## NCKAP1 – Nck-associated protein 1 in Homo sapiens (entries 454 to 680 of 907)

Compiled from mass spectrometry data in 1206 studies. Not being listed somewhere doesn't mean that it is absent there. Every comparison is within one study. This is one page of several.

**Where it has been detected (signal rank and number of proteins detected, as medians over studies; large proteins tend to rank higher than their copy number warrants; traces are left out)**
  breast tumor: no. 1400 of 4100 (7 studies, 510 to 2300)
  T47D cells: no. 1400 of 4200 (8 studies, middle half 1200 to 1700)
  QBI-293 cells: no. 1900 of 7000 (1 study)
  HFF cells infected with parasites (Toxoplasma gondii with Homo sapiens): no. 1400 of 4000 (1 study)
  adrenal gland: no. 1900 of 6900 (2 studies, 1600 to 2100)
  MCF7-TR cells: no. 1300 of 3100 (1 study)
  maternal-fetal contact region: no. 790 of 1200 (1 study)
  parietal cortex: no. 1400 of 3700 (1 study)
  QH cells: no. 1400 of 3500 (1 study)
  LM3 cells: no. 1700 of 5300 (1 study)
  skin mast cells: no. 1200 of 2900 (1 study)
  NCI-H660 cells: no. 2200 of 9500 (1 study)
  PC-3 and PC-3M cells: no. 1200 of 2600 (1 study)
  H1299 cells: no. 2000 of 7300 (3 studies, 1500 to 2100)
  urine: no. 1100 of 2400 (3 studies, 730 to 1200)
  KGN cells: no. 1500 of 4100 (3 studies, 750 to 1500)
  Capan-2 cells: no. 1100 of 2400 (3 studies, 830 to 1200)
  colorectal tumor: no. 1500 of 4000 (5 studies, 1100 to 2100)
  NCI-H1650 cells: no. 1300 of 3300 (1 study)
  HMC3 cells: no. 2100 of 8100 (2 studies, 1300 to 2900)
  jejunal enteroids: no. 1900 of 6700 (1 study)
  cytotrophoblast progenitor cells: no. 1300 of 2900 (1 study)
  RCC4 cells: no. 1900 of 6300 (1 study)
  epidermal keratinocytes: no. 1400 of 3400 (2 studies, 960 to 1800)
  K562 cells: no. 1800 of 6200 (20 studies, middle half 1000 to 2600)
  femoral artery: no. 1400 of 3600 (1 study)
  embryo: no. 810 of 1200 (1 study)
  air-liquid interface bronchial epithelial cultures (Homo sapiens with Rhinovirus C): no. 1000 of 1900 (1 study)
  fibroblastic foci: no. 1100 of 2000 (2 studies, 800 to 1300)
  cardiac organoids: no. 1700 of 5200 (2 studies, 1500 to 1900)
  VCaP cells: no. 1900 of 6300 (2 studies, 1300 to 2500)
  small airway: no. 1200 of 2600 (1 study)
  infrarenal aorta: no. 1200 of 2300 (1 study)
  occipital cortex: no. 1500 of 3800 (1 study)
  mature scar: no. 910 of 1400 (1 study)
  endometrial stromal cells: no. 860 of 1300 (1 study)
  OVSAHO cells: no. 1700 of 5000 (1 study)
  urinary bladder: no. 1600 of 4600 (1 study)
  SW1710 cells: no. 1200 of 2500 (1 study)
  ascending colon: no. 1200 of 2300 (1 study)
  MDA-MB-435 cells: no. 1100 of 2000 (1 study)
  LX-2 cells: no. 2100 of 7300 (2 studies, 1500 to 2700)
  IMR-90 cells: no. 2100 of 7500 (1 study)
  LS174T cells: no. 1700 of 4700 (2 studies, 1300 to 2000)
  pancreatic stroma: no. 1100 of 2000 (1 study)
  RC-K8 cells: no. 2200 of 7800 (1 study)
  AGS cells: no. 1800 of 5300 (3 studies, 1500 to 2100)
  A375R cells: no. 1800 of 5600 (1 study)
  H1792 cells: no. 1300 of 2900 (1 study)
  metastatic pancreatic ductal adenocarcinoma tumor: no. 2100 of 7000 (1 study)
  iPS cells: no. 1500 of 3800 (4 studies, 1300 to 1700)
  occipital artery: no. 1600 of 4200 (1 study)
  stratum corneum: no. 1500 of 3500 (1 study)
  A431/CCKBR cells: no. 1500 of 3500 (1 study)
  Huh1 cells: no. 1900 of 5900 (2 studies, 770 to 3100)
  colon submucosa/wall: no. 1400 of 3000 (1 study)
  thrombus: no. 1100 of 1800 (2 studies, 840 to 1300)
  RH36 cells: no. 1700 of 4300 (1 study)
  jejunal mucosa: no. 2000 of 6400 (1 study)
  MO3.13 cells: no. 1400 of 3200 (1 study)
  iPSC-derived cardiomyocyte differentiation culture: no. 1700 of 4400 (1 study)
  neural stem cell spheroids: no. 1300 of 2600 (1 study)
  HEK293 Flp-In cells: no. 2400 of 8400 (1 study)
  kidney organoids: no. 1600 of 3800 (2 studies, 1300 to 1900)
  HepG2 cells: no. 2000 of 6000 (20 studies, middle half 1600 to 2400)
  tonsil: no. 1800 of 5000 (1 study)
  MKN cells: no. 1200 of 2200 (1 study)
  adipose-derived stem cells: no. 1400 of 3100 (1 study)
  iPSC-derived podocytes: no. 1500 of 3400 (1 study)
  NIH:OVCAR-3 cells: no. 1800 of 4900 (1 study)
  WPMY-1 cells: no. 1400 of 3100 (1 study)
  skull: no. 1500 of 3300 (1 study)
  CHME3 cells: no. 1600 of 3800 (1 study)
  colon organoids: no. 1500 of 3300 (3 studies, 660 to 1600)
  choroid plexus organoids: no. 2100 of 6300 (1 study)
  meningioma: no. 1200 of 2100 (1 study)
  Huh7 cells (Homo sapiens with Severe acute respiratory syndrome coronavirus 2): no. 2000 of 5900 (2 studies, 1100 to 2900)
  prostate tumor xenograft: no. 1000 of 1500 (1 study)
  PL45 cells: no. 1300 of 2500 (1 study)
  HepAD38 cells: no. 1800 of 4400 (1 study)
  left ventricle myocardium: no. 1400 of 2700 (1 study)
  HPDE cells: no. 1300 of 2500 (1 study)
  visceral adipose tissue: no. 1300 of 2400 (2 studies)
  distal colon: no. 1100 of 1600 (1 study)
  muscle-tendon tissue: no. 1500 of 3000 (1 study)
  RMG-1 cells: no. 1300 of 2500 (1 study)
  SW480 and SW620 cells: no. 1600 of 3700 (1 study)
  exocrine pancreas: no. 2000 of 5800 (2 studies, 1900 to 2200)
  ocular surface: no. 1100 of 1600 (1 study)
  BE(2)-C cells: no. 2000 of 5400 (2 studies, 1700 to 2300)
  luminal progenitor cells: no. 2100 of 5800 (1 study)
  adrenal medulla: no. 1300 of 2400 (1 study)
  SUIT-2 cells: no. 1300 of 2300 (2 studies)
  H292 cells: no. 1100 of 1700 (1 study)
  trigeminal ganglion: no. 1300 of 2300 (1 study)
  pancreatic stellate cells: no. 1800 of 4200 (1 study)
  CFPAC-1 cells: no. 1300 of 2200 (2 studies)
  HFF-1 cells (Homo sapiens with Monkeypox virus): no. 1500 of 3000 (1 study)
  ovary: no. 1700 of 3600 (2 studies, 1600 to 1700)
  pancreatic tumor epithelium: no. 1600 of 3200 (1 study)
  skeletal muscle fibers: no. 1600 of 3200 (1 study)
  pluripotent stem cells: no. 2100 of 5600 (1 study)
  triple-negative breast cancer cells: no. 1300 of 2300 (1 study)
  exocrine pancreas parenchyma: no. 1400 of 2500 (1 study)
  heart: no. 1800 of 4200 (3 studies, 1800 to 2100)
  PANC-1 and stellate cell co-culture: no. 1300 of 2200 (1 study)
  dermis: no. 1400 of 2500 (2 studies)
  LN-229 cells: no. 1500 of 2900 (1 study)
  LNCaP cells: no. 2200 of 6100 (6 studies, 960 to 2800)
  liver: no. 2000 of 4900 (15 studies, middle half 1700 to 2600)
  ChiPS4 cells: no. 1800 of 3900 (1 study)
  Hs 766T cells: no. 1400 of 2400 (2 studies)
  NBL-S cells: no. 1800 of 3900 (1 study)
  VL-17A cells: no. 2200 of 6100 (1 study)
  patient-derived glioblastoma cells: no. 1800 of 4100 (1 study)
  ileum: no. 1700 of 3500 (1 study)
  adipocytes: no. 1700 of 3700 (2 studies, 1700 to 1800)
  colon cancer cells: no. 2200 of 6100 (1 study)
  aortic smooth muscle cells: no. 2100 of 5300 (1 study)
  amnion: no. 1300 of 2100 (1 study)
  pancreatic cancer cells: no. 2300 of 6300 (3 studies, 1000 to 2600)
  H460 cells: no. 2300 of 6500 (1 study)
  HGEK-16 gingival keratinocytes (Homo sapiens with Aggregatibacter actinomycetemcomitans): no. 1700 of 3300 (1 study)
  SF188 cells: no. 1500 of 2800 (1 study)
  colorectal adenoma: no. 2100 of 5200 (2 studies, 1700 to 2400)
  DU145 cells: no. 2300 of 6200 (2 studies, 1700 to 2900)
  HGEK-16 gingival keratinocytes (Homo sapiens with Aggregatibacter aphrophilus): no. 1700 of 3300 (1 study)
  myospheres: no. 1400 of 2500 (1 study)
  HCT-15 cells: no. 2200 of 5900 (2 studies, 960 to 3500)
  SK-N-SH cells (Homo sapiens with West Nile virus): no. 1700 of 3200 (1 study)
  RD cells (Homo sapiens with Enterovirus A71): no. 1500 of 2600 (1 study)
  MEG-01 cells: no. 2500 of 7300 (2 studies, 1700 to 3400)
  SET-2 cells: no. 2300 of 5900 (1 study)
  right atrium: no. 2200 of 5200 (2 studies, 1600 to 2800)
  hepatocytes: no. 2000 of 4600 (4 studies, 1700 to 2200)
  temporal artery: no. 1900 of 4200 (1 study)
  HGEK-16 gingival keratinocytes (Homo sapiens with Aggregatibacter aphrophilus with Aggregatibacter actinomycetemcomitans): no. 1700 of 3300 (1 study)
  lymphoma cell lines: no. 2900 of 9100 (1 study)
  HGEK-16 gingival keratinocytes: no. 1700 of 3100 (1 study)
  pancreatic islets: no. 2100 of 4700 (3 studies, 850 to 2100)
  SK-N-SH cells: no. 1800 of 3300 (1 study)
  HK-2 cells: no. 2100 of 4600 (2 studies, 1800 to 2400)
  cortical neurons: no. 1400 of 2200 (1 study)
  cardiac fibroblasts: no. 1700 of 3200 (2 studies, 980 to 2500)
  hepatic progenitor cells: no. 1800 of 3400 (1 study)
  teratoma: no. 1800 of 3400 (1 study)
  MKN45 cells: no. 1500 of 2400 (1 study)
  SK-N-SH cells (Homo sapiens with Japanese encephalitis virus): no. 1700 of 3200 (1 study)
  LUHMES cells: no. 2100 of 4700 (2 studies, 1800 to 2400)
  bile duct: no. 2100 of 4600 (1 study)
  peripheral blood mononuclear cells: no. 2500 of 6300 (3 studies, 570 to 2600)
  EBC-1 cells: no. 2600 of 7100 (1 study)
  gingival crevicular fluid (Homo sapiens with microbial community): no. 1600 of 2500 (1 study)
  HEK293T cells (Homo sapiens with Severe acute respiratory syndrome coronavirus 2): no. 2300 of 5200 (1 study)
  hTERT-BJ-5ta fibroblasts: no. 1500 of 2300 (1 study)
  OMM2.3 cells: no. 1800 of 3300 (1 study)
  olfactory neuroepithelial cells: no. 1700 of 2900 (1 study)
  SCC61 cells: no. 1800 of 3300 (1 study)
  kidney tubules: no. 2200 of 5000 (1 study)
  oral squamous cell carcinoma: no. 2200 of 4600 (1 study)
  H4 neuroglioma cells: no. 1900 of 3500 (1 study)
  epithelial cells: no. 1700 of 2900 (1 study)
  JSQ-3 cells: no. 1800 of 3300 (1 study)
  SCC-25 cells: no. 1800 of 3300 (1 study)
  CHLA-266 cells: no. 1700 of 2700 (1 study)
  MelJuSo cells: no. 2300 of 5000 (2 studies, 1600 to 3000)
  HMEC-1 cells: no. 1900 of 3300 (1 study)
  hepatocyte spheroids: no. 1800 of 3100 (2 studies, 1600 to 2000)
  hepatocyte-like cells: no. 1900 of 3300 (1 study)
  NUGC-4 cells: no. 1600 of 2300 (1 study)
  interventricular septum: no. 2400 of 5400 (1 study)
  3D bone model: no. 1900 of 3300 (1 study)
  left ventricle: no. 2400 of 5600 (4 studies, 1600 to 3100)
  HCC1937 cells: no. 2100 of 4100 (1 study)
  tumor interstitial fluid: no. 1600 of 2200 (1 study)
  blood: no. 1900 of 3400 (1 study)
  brainstem organoids: no. 1800 of 3000 (1 study)
  VM-Cub-1 cells: no. 1600 of 2400 (1 study)
  NLF cells: no. 2000 of 3600 (1 study)
  MDA-MB-415 cells: no. 2100 of 4000 (1 study)
  granulosa cells: no. 2300 of 4600 (3 studies, 1100 to 2600)
  SK-N-SH cells (Homo sapiens with Severe acute respiratory syndrome coronavirus 2): no. 2300 of 4600 (1 study)
  KBM-7 cells: no. 3000 of 7500 (1 study)
  CuFi-5 cells: no. 2100 of 3700 (1 study)
  myotubes: no. 1700 of 2500 (3 studies, 830 to 1800)
  lung adenocarcinoma cells: no. 2900 of 7100 (2 studies, 1500 to 4300)
  NALM-6 cells: no. 3100 of 8100 (1 study)
  SK-N-BE(2)-C cells: no. 2400 of 4700 (1 study)
  amniotic fluid cells: no. 1800 of 2700 (1 study)
  cardiac microtissue: no. 2000 of 3300 (1 study)
  SGBS preadipocytes: no. 1800 of 2600 (1 study)
  HEL92.1.7 cells: no. 2700 of 5800 (1 study)
  intrahepatic cholangiocarcinoma cell lines: no. 1800 of 2700 (1 study)
  Jurkat cells: no. 3100 of 7200 (4 studies, 1700 to 3900)
  germinal vesicle oocytes: no. 2800 of 6000 (1 study)
  left atrium: no. 2600 of 5300 (1 study)
  right atrial appendage: no. 2300 of 3900 (1 study)
  HSC-6 cells: no. 2100 of 3200 (1 study)
  OMM2.5 cells: no. 2200 of 3400 (1 study)
  skull bone marrow: no. 2600 of 4300 (1 study)
  rectal cancer: no. 2500 of 4000 (1 study)
  C3A cells: no. 2300 of 3400 (1 study)
  naive pluripotent stem cells: no. 2600 of 4300 (1 study)
  HEL cells: no. 2900 of 5500 (1 study)
  AC16 cells (Homo sapiens with Severe acute respiratory syndrome coronavirus 2): no. 2600 of 4400 (1 study)
  endometrium: no. 2600 of 4000 (1 study)
  Huh7 xenograft tumor (Homo sapiens with Mus musculus): no. 2700 of 4400 (1 study)
  HMy2.C1R cells: no. 3700 of 7700 (1 study)
  iPSC-derived macrophages: no. 3400 of 6400 (2 studies, 1300 to 5400)
  aortic valve: no. 2600 of 3800 (1 study)
  skin-derived mast cells: no. 2700 of 4100 (1 study)
  skeletal muscle: no. 2900 of 4400 (4 studies, 120 to 3500)
  THP-1 macrophages: no. 3200 of 5100 (2 studies, 2200 to 4100)
  T-ALL cells: no. 3800 of 7500 (1 study)
  HK-2 cells (Homo sapiens with Severe acute respiratory syndrome coronavirus 2): no. 2900 of 4300 (1 study)
  LP-1 cells: no. 4000 of 8100 (1 study)
  pelvis bone marrow: no. 3500 of 5500 (1 study)
  blastocyst: no. 3600 of 5800 (1 study)
  THP-1 macrophages (Homo sapiens with Vaccinia virus): no. 4100 of 7200 (1 study)
  2-cell embryo: no. 3900 of 6100 (1 study)
  OPM-2 cells: no. 4500 of 8100 (1 study)

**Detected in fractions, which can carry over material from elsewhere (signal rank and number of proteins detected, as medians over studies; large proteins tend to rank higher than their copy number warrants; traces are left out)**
  cerebral cortex, microvessels: no. 180 of 6100 (1 study)
  spinal cord, synaptoneurosomes: no. 180 of 5500 (1 study)
  fetal cortex cerebroids, insoluble extracellular matrix fraction: no. 130 of 2500 (1 study)
  cerebral cortex, sarkosyl-insoluble fraction: no. 120 of 1800 (1 study)
  fibroblasts, organelles (Homo sapiens with Murine respirovirus): no. 230 of 6700 (1 study)
  cerebral cortex, synaptoneurosomes: no. 210 of 5400 (1 study)